== Snrpb Small nuclear ribonucleoprotein-associated protein B, Rattus norvegicus [P17136] ==

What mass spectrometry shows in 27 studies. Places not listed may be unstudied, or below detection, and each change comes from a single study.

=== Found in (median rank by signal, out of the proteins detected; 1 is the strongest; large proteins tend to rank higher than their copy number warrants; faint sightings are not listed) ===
- atrial cardiomyocytes — #220 of 4400 (1 study)
- heart primordium — #390 of 7200 (1 study)
- testis — #410 of 4200 (2 studies)
- primitive heart tube — #610 of 7100 (1 study)
- NR8383 cells — #630 of 6000 (1 study)
- INS-1E cells — #900 of 10000 (1 study)
- lung — #700 of 5100 (3 studies, 680 to 1300)
- spleen — #520 of 2600 (1 study)
- cultured neuronal cells — #860 of 6300 (1 study)
- kidney — #980 of 5100 (3 studies, 940 to 1700)
- PC12 cells — #900 of 3900 (1 study)
- hippocampus — #1700 of 8000 (3 studies, 1500 to 2100)
- skeletal muscle — #1100 of 3400 (1 study)
- heart — #1300 of 4400 (3 studies, 1200 to 2700)
- lateral septum — #1300 of 3800 (1 study)
- brain — #1300 of 3400 (4 studies, 940 to 2000)
- biotube graft — #880 of 1600 (1 study)
- left atrium — #2000 of 5600 (1 study)
- spermatids — #1700 of 4200 (1 study)
- cardiomyocyte-neuron co-culture — #1300 of 2500 (1 study)
- spermatocytes — #1800 of 4300 (1 study)
- right atrium — #2100 of 5700 (1 study)
- left ventricle — #2300 of 5400 (1 study)
- right ventricle — #2400 of 5300 (1 study)
- Sertoli cells — #2200 of 4400 (1 study)
- spinal cord — #3200 of 6700 (2 studies, 2200 to 4300)

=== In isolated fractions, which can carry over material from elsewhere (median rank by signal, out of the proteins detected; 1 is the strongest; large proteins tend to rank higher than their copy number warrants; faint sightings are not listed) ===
- INS-1E cells, nucleus — #380 of 9300 (1 study)
- liver, microsomes — #540 of 5400 (1 study)
- INS-1E cells, membranes — #720 of 9300 (1 study)
- spermatids, manchette — #320 of 1700 (1 study)
- INS-1E cells, cytoplasm — #1900 of 6800 (1 study)

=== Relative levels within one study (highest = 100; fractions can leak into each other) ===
- testis 100, spleen 63, lung 49, kidney 34, down to skeletal muscle 13
- testis 100, lung 55, kidney 48, skeletal muscle 29
- fractions of INS-1E cells: nucleus 100, membranes 24, whole 22, cytoplasm 9

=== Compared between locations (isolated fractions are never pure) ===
- cytoplasm vs total lysate — Rattus norvegicus INS-1E cells — 3.3× lower (n=3)
- nucleus vs total lysate — Rattus norvegicus INS-1E cells — 4.2× higher (n=3)
- testis vs kidney — Rattus norvegicus — 2.2× higher (n=4)